**Triticum aestivum PDF16 – Defensin**

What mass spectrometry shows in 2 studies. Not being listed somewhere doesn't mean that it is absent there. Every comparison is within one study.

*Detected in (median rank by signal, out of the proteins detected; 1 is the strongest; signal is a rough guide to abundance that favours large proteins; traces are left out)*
• sourdough (microbial community with Triticum aestivum)	rank 250 of 2500 (1 study)
• wheat flour	rank 260 of 1900 (1 study)
• sourdough bread (microbial community with Triticum aestivum)	rank 290 of 1800 (1 study)

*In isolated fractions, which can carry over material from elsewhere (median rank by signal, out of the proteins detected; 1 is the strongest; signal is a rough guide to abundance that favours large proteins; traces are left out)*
• grain flour, albumin/globulin extract	rank 100 of 530 (1 study)